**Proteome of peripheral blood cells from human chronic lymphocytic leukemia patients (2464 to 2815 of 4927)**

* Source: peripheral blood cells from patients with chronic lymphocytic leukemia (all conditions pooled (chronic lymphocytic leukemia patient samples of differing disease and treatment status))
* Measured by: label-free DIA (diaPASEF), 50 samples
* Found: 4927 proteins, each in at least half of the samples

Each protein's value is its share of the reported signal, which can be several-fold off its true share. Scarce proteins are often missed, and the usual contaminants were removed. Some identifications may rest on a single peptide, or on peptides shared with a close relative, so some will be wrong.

CLK4: 53 ppm; COA3: 53 ppm; RFC2: 53 ppm; ABRAXAS2: 53 ppm; POP4: 53 ppm, seen in 48 of 50; SHFL: 53 ppm; TACO1: 53 ppm; C15orf40: 53 ppm; PPM1G: 53 ppm; SMARCB1: 53 ppm; WNK1: 53 ppm; PDXP: 53 ppm; CD180: 53 ppm; MAP2K1: 53 ppm; STAG1: 53 ppm; PLRG1: 53 ppm; CLYBL: 53 ppm; ADNP: 53 ppm; PHC2: 53 ppm, seen in 48 of 50.
ASF1A: 53 ppm; MT-ND6: 53 ppm, seen in 42 of 50; PDCL3: 53 ppm; MGMT: 53 ppm; NCEH1: 53 ppm; CSNK2A1: 53 ppm; MVD: 53 ppm; MTA1: 52 ppm; CHMP1B: 52 ppm; RUSF1: 52 ppm; SMC6: 52 ppm; RNASEH2B: 52 ppm; UBE2D1/UBE2D4: 52 ppm, seen in 45 of 50; ATP2B4: 52 ppm; KLC1: 52 ppm; CCDC12: 52 ppm; CTDP1: 52 ppm; ANKRD13A: 52 ppm; GLRX: 52 ppm.
CDS2: 52 ppm, seen in 48 of 50; MRPS11: 52 ppm, seen in 49 of 50; UBXN6: 52 ppm; CPSF4: 52 ppm; NARS2: 52 ppm; CXXC1: 52 ppm; XAB2: 52 ppm; ASPSCR1: 52 ppm; MAP2K4: 52 ppm; PPIE: 52 ppm; ALKBH5: 52 ppm; BORCS5: 52 ppm; TMEM126A: 52 ppm; MRPL11: 52 ppm; DERPC: 52 ppm; AP3M1: 52 ppm; NELFE: 52 ppm; FAF2: 51 ppm; ARFIP1: 51 ppm.
ABCF2: 51 ppm; HSCB: 51 ppm; FTH1: 51 ppm; COPG2: 51 ppm; FTO: 51 ppm; SEC63: 51 ppm; PFN2: 51 ppm, seen in 49 of 50; XPNPEP1: 51 ppm; ALDH2: 51 ppm, seen in 49 of 50; RRAGC: 51 ppm; RHOH: 51 ppm, seen in 46 of 50; MDC1: 51 ppm; PRPSAP1: 51 ppm; AMPD3: 51 ppm; FCER2: 51 ppm, seen in 48 of 50; PCNT: 51 ppm, seen in 49 of 50; POLE3: 51 ppm; STXBP3: 51 ppm; LAMTOR5: 51 ppm.
SYNE2: 51 ppm; EXOC8: 51 ppm; STAP1: 51 ppm; ESYT2: 51 ppm; EIF4B: 51 ppm; MYO1F: 51 ppm; ZNF384: 51 ppm; TBC1D22A: 51 ppm; UBE2Q1: 51 ppm; DHTKD1: 51 ppm; GIGYF2: 51 ppm; DOK3: 51 ppm; TRIP12: 51 ppm; MRPL9: 51 ppm; MRPL19: 51 ppm; ARPC1A: 51 ppm; RGS14: 51 ppm; IPO9: 51 ppm; IKBKG: 50 ppm.
PSMA8: 50 ppm, seen in 35 of 50; GABPA: 50 ppm; PCIF1: 50 ppm; MCRIP1: 50 ppm; PPIL2: 50 ppm; HAT1: 50 ppm; SLC2A1: 50 ppm; GLTP: 50 ppm; FECH: 50 ppm; PAAF1: 50 ppm, seen in 49 of 50; NMNAT1: 50 ppm; CLPTM1: 50 ppm; ITPRIP: 50 ppm; RRP1B: 50 ppm; GNL3: 50 ppm; GIMAP4: 50 ppm; STX12: 50 ppm; PRUNE1: 50 ppm; MX1: 50 ppm.
PPP5C: 50 ppm; HEXIM1: 50 ppm; IRF2BP2: 50 ppm; PSMD10: 50 ppm; TSR1: 50 ppm; ZMAT2: 50 ppm; FGF2: 49 ppm, seen in 38 of 50; PNN: 49 ppm; UBE2A: 49 ppm, seen in 49 of 50; WDR44: 49 ppm; DNLZ: 49 ppm, seen in 48 of 50; FXR1: 49 ppm; PAIP1: 49 ppm; HMBS: 49 ppm, seen in 49 of 50; COMMD5: 49 ppm, seen in 42 of 50; PPP3CB: 49 ppm; FAM3C: 49 ppm; UBE3A: 49 ppm; SH3GL1: 49 ppm.
ATP6V1F: 49 ppm, seen in 48 of 50; SMNDC1: 49 ppm; GRWD1: 49 ppm, seen in 49 of 50; MRPL41: 49 ppm; PTDSS1: 49 ppm; UBE2O: 49 ppm; SMAP1: 49 ppm; CTR9: 49 ppm; SNX12: 49 ppm; UBA5: 49 ppm; IRF4: 49 ppm; GOSR1: 49 ppm; DCTN6: 49 ppm, seen in 48 of 50; DTNBP1: 49 ppm; NT5C3A: 49 ppm; NSUN4: 49 ppm; C19orf53: 49 ppm, seen in 47 of 50; CDK14: 49 ppm; HSF1: 49 ppm, seen in 48 of 50.
TBK1: 49 ppm; SNX17: 49 ppm; MRRF: 49 ppm; PFKM: 49 ppm; HGH1: 49 ppm; EML3: 49 ppm; MRPL18: 48 ppm, seen in 49 of 50; TANK: 48 ppm; MRPL53: 48 ppm, seen in 49 of 50; ARIH1: 48 ppm; PTPMT1: 48 ppm; STAMBPL1: 48 ppm; NHEJ1: 48 ppm; TXNL4A: 48 ppm, seen in 46 of 50; FAHD2A: 48 ppm; RABGEF1: 48 ppm; PCBD2: 48 ppm; PPM1B: 48 ppm; ASS1: 48 ppm, seen in 47 of 50.
PSTPIP1: 48 ppm; SLC25A22: 48 ppm; FCER1G: 48 ppm, seen in 44 of 50; LPCAT1: 48 ppm; MRPL47: 48 ppm; MTCH1: 48 ppm; NUDT4: 48 ppm; LARS2: 48 ppm; COX7A2L: 48 ppm; METTL14: 48 ppm; COX20: 48 ppm; AP1S1: 48 ppm; CLN5: 48 ppm; IQGAP2: 48 ppm; YARS2: 48 ppm; NCF4: 48 ppm; INTS3: 48 ppm; PHF6: 48 ppm; MYO9B: 48 ppm.
ARFGEF1: 48 ppm; FAM91A1: 48 ppm, seen in 49 of 50; TLE3: 48 ppm; TEX10: 48 ppm; LIMD1: 48 ppm; VRK1: 48 ppm; LSM14B: 48 ppm; RABGGTA: 48 ppm; IRAK4: 48 ppm; MAP2K6: 48 ppm; NADK2: 48 ppm; MLLT1: 48 ppm, seen in 49 of 50; SEC23A: 48 ppm; PF4: 48 ppm, seen in 46 of 50; APIP: 48 ppm; EIF2B4: 47 ppm; EFL1: 47 ppm; MRPS7: 47 ppm; ZFPL1: 47 ppm, seen in 48 of 50.
UBFD1: 47 ppm, seen in 48 of 50; LYPLAL1: 47 ppm; RALA: 47 ppm; SPNS1: 47 ppm, seen in 48 of 50; THOC3: 47 ppm, seen in 49 of 50; PIK3CD: 47 ppm; FBP2: 47 ppm, seen in 38 of 50; RASSF5: 47 ppm; NAA10: 47 ppm; DUSP23: 47 ppm, seen in 49 of 50; PPP4R2: 47 ppm; KYAT3: 47 ppm; RRP1: 47 ppm, seen in 49 of 50; PLBD1: 47 ppm; INTS5: 47 ppm; XPC: 47 ppm; USP47: 47 ppm; NSMCE3: 47 ppm; BTF3: 47 ppm, seen in 49 of 50.
MMAB: 47 ppm; NAGA: 47 ppm; GET4: 47 ppm, seen in 49 of 50; CUL4A: 47 ppm; GABARAPL2: 47 ppm, seen in 48 of 50; ATP6V1H: 47 ppm; SREK1: 47 ppm, seen in 49 of 50; SEC61G: 47 ppm, seen in 49 of 50; MRPS22: 47 ppm; RIC8A: 47 ppm; ELP5: 47 ppm, seen in 47 of 50; MICOS13: 47 ppm; BNIP1: 46 ppm; ELAC2: 46 ppm; PHYKPL: 46 ppm; CWC22: 46 ppm, seen in 47 of 50; AKAP13: 46 ppm; SUPV3L1: 46 ppm; HDLBP: 46 ppm.
RFC5: 46 ppm; PDHX: 46 ppm; ATAD3B: 46 ppm; Immunoglobulin alpha-2 heavy chain (P0DOX2): 46 ppm, seen in 28 of 50; MRPL39: 46 ppm; BASP1: 46 ppm; PWP1: 46 ppm, seen in 49 of 50; MTSS1: 46 ppm, seen in 49 of 50; PPP4R3A: 46 ppm; BANK1: 46 ppm; ROCK1: 46 ppm; MRPS18B: 46 ppm; STX4: 46 ppm; PIGU: 46 ppm, seen in 47 of 50; PBXIP1: 46 ppm; EXOC4: 46 ppm; CHORDC1: 46 ppm; UBA7: 46 ppm; CD79B: 46 ppm.
ENGASE: 46 ppm; PNO1: 46 ppm, seen in 48 of 50; POGZ: 46 ppm; PPP1R2: 46 ppm; ZMYND8: 46 ppm; CNIH4: 46 ppm, seen in 45 of 50; TMEM123: 46 ppm, seen in 49 of 50; NDUFA7: 46 ppm; RAB27A: 46 ppm; CMTR1: 46 ppm; ALG1: 46 ppm; CHMP1A: 46 ppm, seen in 49 of 50; TBC1D15: 46 ppm; RNASEH2A: 46 ppm; HSPA6: 46 ppm, seen in 33 of 50; NCLN: 45 ppm; RBM38: 45 ppm; TBC1D13: 45 ppm; MAX: 45 ppm.
TAF9: 45 ppm, seen in 46 of 50; MRPL2: 45 ppm, seen in 49 of 50; SPG21: 45 ppm, seen in 49 of 50; NCBP3: 45 ppm, seen in 49 of 50; BPGM: 45 ppm; PIH1D1: 45 ppm; GOSR2: 45 ppm, seen in 48 of 50; GTF2F2: 45 ppm; MRPS26: 45 ppm, seen in 48 of 50; TRADD: 45 ppm; BMS1: 45 ppm; ISY1: 45 ppm; TARS3: 45 ppm; RNF40: 45 ppm; SMPD4: 45 ppm; ARB2A: 45 ppm; WDR4: 45 ppm; SLIRP: 45 ppm; NTHL1: 45 ppm.
IRF2: 45 ppm, seen in 45 of 50; CIB1: 45 ppm; NFS1: 45 ppm; PRKAG1: 45 ppm; ATP6V0A1: 45 ppm; LANCL2: 45 ppm; TMEM63A: 45 ppm, seen in 48 of 50; SCO1: 45 ppm; TMED7: 45 ppm; PRCC: 45 ppm; PQBP1: 45 ppm; DNAJC17: 45 ppm; PIK3R1: 45 ppm; TNPO3: 45 ppm; RAB35: 45 ppm; VPS4A: 45 ppm; MYO1E: 45 ppm; ACAA1: 45 ppm; STK39: 44 ppm.
TOMM34: 44 ppm; NUP58: 44 ppm; NCOR1: 44 ppm; GTF3C4: 44 ppm, seen in 49 of 50; RDH14: 44 ppm; PUM1: 44 ppm; HCCS: 44 ppm; NSL1: 44 ppm; XPO4: 44 ppm, seen in 49 of 50; LCP2: 44 ppm; HTT: 44 ppm; MMTAG2: 44 ppm; DCAKD: 44 ppm, seen in 41 of 50; PREX1: 44 ppm; SNRNP27: 44 ppm; SYNE3: 44 ppm; UVRAG: 44 ppm; THG1L: 44 ppm; SAP18: 44 ppm.
TOLLIP: 44 ppm; SLAMF6: 44 ppm, seen in 48 of 50; WIPI2: 44 ppm, seen in 49 of 50; KMO: 44 ppm; MAPK3: 44 ppm; MARCKS: 44 ppm; CD47: 44 ppm; ALDH18A1: 44 ppm; IER3IP1: 44 ppm; COMTD1: 44 ppm, seen in 49 of 50.